Caenorhabditis elegans atp-5 – ATP synthase subunit d, mitochondrial

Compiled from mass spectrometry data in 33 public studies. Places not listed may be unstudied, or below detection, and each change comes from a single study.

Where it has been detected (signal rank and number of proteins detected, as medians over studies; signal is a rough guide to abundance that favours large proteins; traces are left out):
* whole organism [rank 130 of 3800 (7 studies, 20 to 490)]
* whole body [rank 160 of 4700 (7 studies, 52 to 1100)]
* intestine [rank 110 of 2100 (1 study)]
* L4 larva [rank 98 of 1700 (1 study)]
* adult worm [rank 120 of 2100 (1 study)]
* dauer larva [rank 150 of 3100 (1 study)]
* larva [rank 160 of 3300 (1 study)]
* gonad [rank 170 of 2500 (1 study)]
* young adult [rank 210 of 3000 (4 studies, 120 to 330)]
* whole animal [rank 260 of 4300 (5 studies, 120 to 410)]
* germline [rank 120 of 720 (1 study)]
* whole worm [rank 390 of 1400 (1 study)]
* embryo [rank 820 of 1900 (1 study)]

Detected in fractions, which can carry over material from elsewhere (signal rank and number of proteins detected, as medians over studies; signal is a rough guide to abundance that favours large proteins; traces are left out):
* whole animal, polysomes [rank 23 of 2900 (1 study)]
* larva, soluble fraction [rank 60 of 790 (1 study)]
* whole animal, insoluble fraction [rank 290 of 3900 (1 study)]
* whole-animal lysate, soluble fraction [rank 340 of 4000 (1 study)]
* whole-animal lysate, insoluble fraction [rank 320 of 2700 (1 study)]

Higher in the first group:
* daf-2(e1370) vs wild type, both at day 15 of adulthood, in whole adult C. elegans worms: 2x (n=4)
* rpn-6 RNAi vs empty vector RNAi, in whole day 5 adult Caenorhabditis elegans worms: 2x (n=3)

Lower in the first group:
* 5-Ph-IAA-AM (SNA-3 degron depletion) vs DMSO, in embryo extracts of C. elegans expressing GFP-tagged SNA-2 and auxin-degron-tagged SNA-3: 1.5x (n=2)
* day 6 vs day 0, wild type, in insoluble protein aggregates from Caenorhabditis elegans: 2x (n=3)
* added Sip1 vs no added chaperone, in insoluble fraction of lysate from non-synchronized hsp-17 deletion Caenorhabditis elegans heated at 37 °C: 1.9x (n=4)
* day 15 vs day 1 of adulthood, wild type, in whole adult C. elegans worms: 2.4x (n=4)

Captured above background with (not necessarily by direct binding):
* anti-Lys48-linked polyubiquitin IP vs anti-FLAG control IP, in immunoprecipitates from wild-type Caenorhabditis elegans at day 5 of adulthood: 3.6x (n=3)
* ATG-18::GFP pull-down in wild-type vs N2 without GFP, in anti-GFP pull-downs from adult Caenorhabditis elegans: quantified only in ATG-18 wild-type (n=3)
* GCN-1 pull-down vs N2 control, in GFP-Trap pull-downs from Caenorhabditis elegans: 2.8x (n=3)

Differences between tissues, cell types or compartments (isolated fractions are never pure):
* gonad vs intestine, single-worm tissue, in Caenorhabditis elegans: 1.8x lower (n=6)
* gonad vs intestine, tissue pooled from five worms, in Caenorhabditis elegans: 2.9x lower (n=4)
* gonad vs intestine, in Caenorhabditis elegans: 2.8x lower (n=3)